**At1g77930, DNA J protein C65 in Arabidopsis thaliana [AT1G77930]**

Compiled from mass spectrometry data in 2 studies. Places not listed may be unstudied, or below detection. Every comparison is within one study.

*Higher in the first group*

• 24 h white light vs 0 h (etiolated) [whole seedlings of Arabidopsis thaliana Col-0 grown 3 days in the dark]: 4.1× (n=3)
• 72 h white light vs 0 h (etiolated) [whole seedlings of Arabidopsis thaliana Col-0 grown 3 days in the dark]: 9.4× (n=3)
• 96 h white light vs 0 h (etiolated) [whole seedlings of Arabidopsis thaliana Col-0 grown 3 days in the dark]: 8.8× (n=3)
• nitrogen starvation vs control with nitrogen, in atg8 nine-gene mutant [Arabidopsis thaliana plants]: 1.9× (n=4)

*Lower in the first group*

• carbon starvation vs control with carbon [Arabidopsis thaliana Col-0 plants]: quantified only in control (n=4)